**GLUL glutamate-ammonia ligase, Equus caballus**

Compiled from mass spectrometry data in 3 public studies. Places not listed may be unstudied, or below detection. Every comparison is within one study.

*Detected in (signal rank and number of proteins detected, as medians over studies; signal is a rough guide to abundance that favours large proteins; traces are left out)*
left ventricle — #1100 of 3600 (2 studies, 670 to 1400)
left atrium — #1500 of 3800 (2 studies, 1200 to 1800)
right atrium — #1600 of 3900 (2 studies, 1000 to 2100)
right ventricle — #1900 of 4600 (1 study)
superficial digital flexor tendon — #3100 of 4600 (1 study)